== Mus musculus Protein ILRUN (Ilrun) [Q3TT38] ==

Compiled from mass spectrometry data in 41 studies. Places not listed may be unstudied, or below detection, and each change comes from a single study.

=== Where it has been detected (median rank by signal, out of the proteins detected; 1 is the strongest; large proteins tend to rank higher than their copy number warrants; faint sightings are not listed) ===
testis: rank 3600 of 9500 (2 studies, 2800 to 4500)
astrocytes: rank 2900 of 6200 (1 study)
Hepa 1-6 cells: rank 3500 of 7800 (1 study)
spinal cord macrophages: rank 4200 of 8400 (1 study)
blood progenitor cells: rank 4300 of 8300 (1 study)
microglia: rank 4200 of 6800 (2 studies, 3600 to 4800)
liver: rank 4100 of 6500 (14 studies, middle half 3900 to 4400)
embryonic stem cells: rank 3900 of 5600 (1 study)
spinal cord stem cell cultures: rank 4600 of 7700 (1 study)
cortex: rank 4400 of 6700 (1 study)
CD8+ T cells: rank 4800 of 7900 (1 study)
hippocampus: rank 4500 of 6800 (1 study)
pancreatic islets: rank 5300 of 8400 (3 studies, 3500 to 5800)
glomeruli: rank 5700 of 9700 (1 study)
thoracic aorta: rank 5200 of 7900 (1 study)
colon epithelial cells: rank 5400 of 7700 (1 study)
brain: rank 5700 of 8400 (2 studies, 5000 to 6400)
embryonic fibroblasts: rank 5800 of 8400 (2 studies, 5200 to 6300)

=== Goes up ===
activated vs naive, in primary B cells from mouse lymph nodes: 1.7× (n=3)
LPS and IL-4 (24 h) vs naive, in CD19+ B cells sorted from lymph nodes of adult C57BL/6 mice: 3.3× (n=3)
anti-CD40 + IL-4 (40 h) vs naive, in B cells purified from lymph nodes of adult C57BL/6 mice: 1.5× (n=3)
anti-IgM + anti-CD40 (40 h) vs naive, in B cells purified from lymph nodes of adult C57BL/6 mice: 1.6× (n=3)
anti-IgM + anti-CD40 + IL-4 (40 h) vs naive, in B cells purified from lymph nodes of adult C57BL/6 mice: 1.7× (n=3)
hepatocyte-specific Atg7 knockout vs control, in cytoplasmic fraction of livers from 3-month-old C57BL/6 mice: 3×
Neisseria OMVs (50 µg/mL, 24 h) vs PBS, in mouse macrophages in culture: 2.2× (n=3)
postnatal day 5 vs day 2, in oocytes isolated from mouse ovaries: 3.7× (n=6)

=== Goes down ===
DSS colitis day 80 vs healthy, in decellularized extracellular matrix of colon from mice: quantified only in healthy (n=5)
4F mini-oocytes (day 21) vs in vivo fully grown oocytes, in oocyte-like cells (mini-oocytes) induced in culture from mouse embryonic stem cells vs fully grown oocytes collected from ovaries of mice: 3.5× (n=3)
8F mini-oocytes (day 21) vs in vivo fully grown oocytes, in oocyte-like cells (mini-oocytes) induced in culture from mouse embryonic stem cells vs fully grown oocytes collected from ovaries of mice: 3.2× (n=3)
fluvastatin pre-treatment vs none, both LPS + IL-4 in cholesterol-free medium, in splenic B cells from adult C57BL/6J mice: 3.1× (n=4)

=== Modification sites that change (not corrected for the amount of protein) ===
S215 phosphorylation (Q3TT38): day 3 vs day 1 after plating, wild-type Erk1, in mouse NIH3T3 cell clones stably expressing human Erk1: 3.1× lower (n=3)
S215 phosphorylation (Q3TT38): day 3 vs day 1 after plating, Erk1 R84H, in mouse NIH3T3 cell clones stably expressing human Erk1: 2.2× lower (n=3)
S265 phosphorylation (Q3TT38): JAK2 V617F vs wild-type JAK2, both untreated, in mouse Ba/F3 pro-B cells expressing JAK2: 2.6× higher (n=4)